Title: Homo sapiens MEGF8 – Multiple epidermal growth factor-like domains protein 8 [Q7Z7M0]

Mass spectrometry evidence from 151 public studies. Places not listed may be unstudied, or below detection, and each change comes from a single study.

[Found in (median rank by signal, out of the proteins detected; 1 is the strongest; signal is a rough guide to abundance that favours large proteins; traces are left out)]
• bronchial epithelial cells; #160 of 3700 (1 study)
• cerebrospinal fluid; #200 of 740 (28 studies, middle half 140 to 280)
• perirhinal cortex; #560 of 4900 (1 study)
• blood plasma; #290 of 640 (7 studies, 200 to 640)
• urine; #480 of 1500 (9 studies, middle half 400 to 550)
• D283 Med cells; #1300 of 9600 (1 study)
• aqueous humor; #430 of 940 (4 studies, 340 to 550)
• vitreous humor; #370 of 640 (3 studies, 140 to 460)
• HFF-1 cells (Homo sapiens with Monkeypox virus); #1000 of 3000 (1 study)
• CA1 region of hippocampus; #1600 of 5300 (1 study)
• hippocampus; #1600 of 5300 (1 study)
• amniotic fluid; #980 of 1700 (2 studies, 930 to 1000)
• thyroid gland; #1500 of 4000 (1 study)
• white matter; #2100 of 6900 (1 study)
• bronchoalveolar lavage fluid; #1300 of 2000 (1 study)
• temporal cortex; #2500 of 5300 (1 study)
• cerebral organoids; #3100 of 6100 (1 study)
• iPSC-derived neural cells; #3800 of 8300 (1 study)
• choroid plexus organoids; #3500 of 6300 (1 study)
• prefrontal cortex; #4100 of 8500 (1 study)
• T-REx-293 cells; #4300 of 8900 (1 study)
• induced neurons; #4000 of 7600 (3 studies, 4000 to 4800)
• MD55A3 cells; #4000 of 7700 (1 study)
• entorhinal cortex; #3200 of 4800 (1 study)
• medulloblastoma; #4300 of 8200 (1 study)
• BE(2)-C cells; #4100 of 7400 (1 study)
• cerebral cortex; #3700 of 6100 (2 studies, 3600 to 3800)
• medulloblastoma tumor; #4400 of 8300 (1 study)
• Merkel cell carcinoma xenograft tumor (Homo sapiens with Mus musculus); #5100 of 11000 (1 study)
• frontal cortex; #3700 of 5500 (2 studies, 2600 to 4800)
• Flp-In T-REx 293 cells; #4500 of 8300 (1 study)
• HEK293 cells; #4700 of 8400 (4 studies, 3700 to 5000)
• valve interstitial cells; #4500 of 7600 (1 study)
• HT-1080 cells; #4800 of 8500 (2 studies, 3800 to 5800)
• granulosa cells; #4000 of 5700 (1 study)
• proximal tubular epithelial cells; #4200 of 6400 (1 study)
• blood outgrowth endothelial cells; #4800 of 8300 (1 study)
• HEK293 Flp-In cells; #4900 of 8400 (1 study)
• iPSC-derived neurons; #4900 of 8100 (3 studies, 1200 to 5400)
• NB1 cells; #4400 of 6700 (1 study)
• ARPE-19 cells; #5000 of 8300 (1 study)
• HUVEC; #5200 of 8500 (1 study)
• liver endothelial cells; #5200 of 8400 (1 study)
• hESC-derived organoids; #4800 of 7200 (1 study)
• lung endothelial cells; #5200 of 8500 (1 study)
• aortic endothelial cells; #5300 of 8600 (1 study)
• SH-SY5Y cells; #5300 of 8500 (2 studies, 4900 to 5700)
• cardiac endothelial cells; #5300 of 8400 (1 study)
• iPSC-derived astrocytes (Homo sapiens with JC polyomavirus); #5000 of 7600 (1 study)
• hippocampal graft (Homo sapiens with Mus musculus); #5100 of 7600 (1 study)
• BT-20 cells; #5300 of 8100 (1 study)
• brain endothelial cells; #5400 of 8500 (1 study)
• SK-MEL-28 cells; #6100 of 11000 (1 study)
• PANC-1 cells; #5500 of 8600 (1 study)
• kidney endothelial cells; #5500 of 8500 (1 study)
• foreskin fibroblasts; #5600 of 8800 (1 study)
• endothelial colony forming cells; #5500 of 8300 (1 study)
• iPSC-derived cardiomyocytes; #6400 of 11000 (1 study)
• HCT116 cells; #7500 of 11000 (1 study)
• MDA-MB-468 cells; #7500 of 11000 (1 study)
• Huh7 cells; #7500 of 11000 (1 study)

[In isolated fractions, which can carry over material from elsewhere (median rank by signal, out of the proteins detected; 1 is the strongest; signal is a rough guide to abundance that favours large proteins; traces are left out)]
• cerebrospinal fluid, extracellular vesicles; #71 of 1300 (1 study)
• cerebrospinal fluid, depleted of abundant proteins; #120 of 750 (3 studies, 110 to 140)
• urine, extracellular vesicles; #280 of 2800 (2 studies, 260 to 310)
• blood serum, depleted of abundant proteins; #220 of 1100 (2 studies)
• blood plasma, depleted of abundant proteins; #330 of 1900 (4 studies, 300 to 650)
• cerebral organoids, extracellular vesicles; #380 of 1300 (1 study)
• iPSC-derived astrocytes, culture medium; #620 of 3100 (1 study)
• PANC-1 cells, culture medium; #460 of 1600 (1 study)
• mesenchymal stromal cells, extracellular vesicles; #540 of 2200 (1 study)
• angular gyrus, sarkosyl-insoluble fraction; #1300 of 7500 (1 study)

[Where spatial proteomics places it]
• endoplasmic reticulum; HEK293 cells, SGBS adipocytes, A549 cells

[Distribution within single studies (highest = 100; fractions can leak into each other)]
• HCC1187 cells 100, HCC70 cells 98, HCC1569 cells 72, HCC1937 cells 70, down to LCC2 cells 51
• HCC1143 cells 100, BT-20 cells 70, CAL-51 cells 62, T47D cells 59, down to SUM149PT cells 44
• P12-ICHIKAWA cells 100, 697 cells 92, ALL-PO cells 83, BE-13 cells 78, down to Jurkat cells 30
• fractions of HEK293T cells: SEC61b-positive ER membrane vesicles 100, microsomes 16, whole 8

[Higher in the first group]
• 6 Gy irradiation (48 h) vs untreated, in PBRM1 knockout cells, in human 1BR3-hTERT immortalized fibroblasts: 2.8-fold (n=2)
• myelomeningocele vs healthy fetuses, in amniotic fluid supernatant from human fetal pregnancies: 1.8-fold (n=18)
• SARS-CoV-2 infection vs mock, in primary human brain astrocytes cultured from healthy cortical tissue: 1.3-fold (n=3)
• HIV-1 and SARS-CoV-2 co-infection vs mock, in primary human brain astrocytes cultured from healthy cortical tissue: 1.3-fold (n=3)
• 4 months after COVID-19 vs acute phase, in serum from human adults depleted of abundant proteins: 1.6-fold (n=16)
• cortical organoids (IDMA medium) vs undifferentiated iPSCs, in 10-week cortical organoids differentiated from human induced pluripotent stem cells vs human induced pluripotent stem cells (UCLiOO017-A-1 line): quantified only in IDMA organoid (n=3)
• cortical organoids (BrainPhys medium) vs undifferentiated iPSCs, in 10-week cortical organoids differentiated from human induced pluripotent stem cells vs human induced pluripotent stem cells (UCLiOO017-A-1 line): quantified only in BrainPhys organoid (n=3)
• embryoid bodies vs iPSCs, in embryoid bodies differentiated from human hi12 iPSCs vs human hi12 induced pluripotent stem cells: 1.9-fold (n=3)
• AAV5 triple transfection (72 h) vs mock transfection, in human FreeStyle 293-F (HEK293) suspension cells: 7.8-fold (n=3)
• AOX expression in COX6B1 knockout vs COX6B1 knockout, in human HEK293 cells: 1.9-fold (n=3)
• chronic heat stress 39 °C for 1 day vs 37 °C, wild type, in human HEK293T cells: 2.1-fold (n=3)
• chronic heat stress 39 °C for 4 days vs 37 °C, wild type, in human HEK293T cells: 3.8-fold (n=3)
• chronic heat stress 39 °C for 4 days vs 37 °C, Hsp90α knockout, in human HEK293T cells: 2.3-fold (n=3)
• chronic heat stress 39 °C for 4 days vs 37 °C, Hsp90β knockout, in human HEK293T cells: 2.1-fold (n=3)
• RSL3 vs vehicle (DMSO), in human HT-1080 fibrosarcoma cells: 1.5-fold (n=3)
• serum starvation (0.01% FBS, 1 day) vs complete medium, in proliferative early-passage human IMR90 lung fibroblasts: 1.5-fold (n=3)
• Ngn2-induced neurons (18 days) vs hiPSCs, in human hiPSC-derived Ngn2-induced neurons vs human hiPSCs: 7.7-fold (n=2)
• day 1 vs day 0 of neuronal differentiation, in H9 human embryonic stem cells differentiating into induced neurons by NGN2 induction: 1.3-fold (n=2)
• day 2 vs day 0 of neuronal differentiation, in H9 human embryonic stem cells differentiating into induced neurons by NGN2 induction: 1.8-fold (n=2)
• day 4 vs day 0 of neuronal differentiation, in H9 human embryonic stem cells differentiating into induced neurons by NGN2 induction: 2-fold (n=2)
• day 6 vs day 0 of neuronal differentiation, in H9 human embryonic stem cells differentiating into induced neurons by NGN2 induction: 1.9-fold (n=2); this study has 3 more such comparisons
• day 7 of neuronal induction vs undifferentiated iPSCs, in human iPSC-derived cells carrying doxycycline-inducible NGN2, cultured feeder-free: 2.1-fold (n=3)
• day 14 of neuronal induction vs undifferentiated iPSCs, in human iPSC-derived cells carrying doxycycline-inducible NGN2, cultured feeder-free: 2.2-fold (n=3)
• iPSC 201B7 vs parental dermal fibroblasts, in human induced pluripotent stem cells 201B7 vs human dermal fibroblasts HDF1388 in culture: 1.6-fold (n=3)
• day 3 of neuronal differentiation vs undifferentiated iPSCs, in human KOLF2.1J iPSCs differentiated into neurons in culture: 2.2-fold (n=5)
• day 7 of neuronal differentiation vs undifferentiated iPSCs, in human KOLF2.1J iPSCs differentiated into neurons in culture: 2.9-fold (n=5)
• day 10 of neuronal differentiation vs undifferentiated iPSCs, in human KOLF2.1J iPSCs differentiated into neurons in culture: 3-fold (n=5)
• day 14 of neuronal differentiation vs undifferentiated iPSCs, in human KOLF2.1J iPSCs differentiated into neurons in culture: 2.8-fold (n=5); this study has 2 more such comparisons
• day 7 of differentiation vs day 0 iPSCs, in human Ff-I01 iPSCs differentiated into hepatocyte-like cells in 2D culture: 1.4-fold (n=3)
• day 9 of differentiation vs day 0 iPSCs, in human Ff-I01 iPSCs differentiated into hepatocyte-like cells in 2D culture: 1.5-fold (n=3)
• day 11 of differentiation vs day 0 iPSCs, in human Ff-I01 iPSCs differentiated into hepatocyte-like cells in 2D culture: 1.6-fold (n=3)
• day 13 of differentiation vs day 0 iPSCs, in human Ff-I01 iPSCs differentiated into hepatocyte-like cells in 2D culture: 1.7-fold (n=3)
• RMC-7977 (24 h) vs DMSO, in human PANC-1 pancreatic cancer cells: 1.8-fold (n=3)
• RMC-7977 (168 h) vs DMSO, in human PANC-1 pancreatic cancer cells: 1.7-fold (n=3)
• day 3 vs day 0 of neuronal induction, 2D culture, in human ReNcell neural stem cells differentiated into neurons: 2.5-fold (n=2)
• day 8 vs day 0 of neuronal induction, 2D culture, in human ReNcell neural stem cells differentiated into neurons: 3-fold (n=2)
• day 18 vs day 0 of neuronal induction, 2D culture, in human ReNcell neural stem cells differentiated into neurons: 2.9-fold (n=2)
• day 3 vs day 0 of neuronal induction, 3D culture, in human ReNcell neural stem cells differentiated into neurons: 1.5-fold (n=2); this study has 2 more such comparisons
• palbociclib alone (enlarged) vs palbociclib plus Torin1 for 6 days, in human RPE1 cells arrested in G1 with palbociclib: 1.5-fold (n=3)

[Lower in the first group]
• riboflavin-deficient vs 1 µM riboflavin medium, 144 h, in human A375 melanoma cells: 1.6-fold (n=5)
• SARS-CoV-2 infection (24 h) vs mock, in human Calu-3 cells: 1.8-fold (n=3)
• 0.1% blood spike-in vs no blood, in cerebrospinal fluid from human donors: 1.8-fold (n=4)
• 1% blood spike-in vs no blood, in cerebrospinal fluid from human donors: 1.7-fold (n=4)
• subarachnoid hemorrhage vs control, in cerebrospinal fluid from human patients: 1.6-fold (n=4)
• leader vs follower subpopulation, in conditioned medium of human H1299 leader subpopulation cells vs conditioned medium of human H1299 follower subpopulation cells: 11-fold (n=4)
• COX6B1 knockout vs wild type, in human HEK293 cells: 2.5-fold (n=3)
• hypoxia (1% O2, 1 week) vs normoxia (21% O2), in human HEK293 wild-type cells: 3.8-fold (n=3)
• MLN4924 (2 µM, 24 h) vs DMSO, in human HEK293T cells: 1.7-fold (n=3)
• Inflachromene (5 days) vs untreated, in proliferative early-passage human IMR90 lung fibroblasts: 2.1-fold (n=3)
• TNFα and IL-1β stimulation (14 days) vs unstimulated, in small extracellular vesicles from the supernatant of human iPSC-derived astrocytes: 1.9-fold (n=5)
• WEHI-092 (6 h) vs DMSO, in human MDA-MB-231 breast cancer cells: quantified only in control 6 h (n=5)
• compound T (48 h) vs DMSO, in human NCI-H660 cells: 1.6-fold (n=3)
• 12 h after enzymatic dissociation vs undissociated monolayer, in human induced pluripotent stem cell-derived retinal pigment epithelium monolayers: 1.7-fold (n=3)
• 48 h after enzymatic dissociation vs undissociated monolayer, in human induced pluripotent stem cell-derived retinal pigment epithelium monolayers: 1.3-fold (n=3)
• 10 µM TBBPA vs DMSO (8 days), in in vitro differentiated human SGBS adipocytes: 3.2-fold (n=4)
• 10 µM TCBPA vs DMSO (8 days), in in vitro differentiated human SGBS adipocytes: 1.6-fold (n=4)
• tRNALeu(TAA) transfection vs no tRNA, both with 100 nM camptothecin, in human TOV-112D ovarian cancer cells treated with transfection reagent: 1.6-fold (n=3)
• temozolomide for 21 days vs untreated, in human U251 glioblastoma cells under continuous temozolomide treatment: 1.6-fold (n=5)

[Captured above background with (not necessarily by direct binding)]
• HA-calnexin pull-down vs HA tag alone, mock-infected, in anti-HA pull-downs from human A549 cells constitutively expressing HA-tagged proteins: quantified only in CNX mock (n=4)
• biotinylated glycoproteins vs non-biotinylated background, parental cells, in cell surface of human 293T cells: 38-fold (n=4)

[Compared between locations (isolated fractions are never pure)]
• density fraction 8 vs fraction 1, in extracellular vesicles isolated by density gradient from postmortem brain tissue of individuals with Alzheimer's disease: 2.7-fold lower (n=5)
• extracellular vesicles vs input CSF, in Homo sapiens cerebrospinal fluid: 2.5-fold higher (n=2, technical repeats)
• nuclear fraction vs cytoplasmic fraction, in Homo sapiens HEK293F cells: quantified only in cytoplasm input (n=4)

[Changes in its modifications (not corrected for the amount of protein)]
• S2823 phosphorylation (Q7Z7M0): cisplatin for 24 h vs untreated, V5-CT45 cells, in human OVCAR5 ovarian cancer cells: 2.2-fold lower (n=4)
• T1588 phosphorylation (Q7Z7M0): CRP-XL (10 µg/ml, 5 min) vs resting, in washed blood platelets from healthy adult volunteers: 1.4-fold lower (n=5)